== Flot1, Flotillin, Mesocricetus auratus ==

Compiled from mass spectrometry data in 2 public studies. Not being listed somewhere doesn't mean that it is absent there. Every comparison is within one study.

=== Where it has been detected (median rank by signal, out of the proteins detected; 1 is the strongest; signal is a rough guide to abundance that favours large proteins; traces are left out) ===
BHK-21 cells; #630 of 7000 (1 study)
inferior colliculus; #1200 of 5000 (1 study)

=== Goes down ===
4 °C cold exposure vs 37 °C [hamster BHK-21 fibroblast cells]: 1.4x (n=4)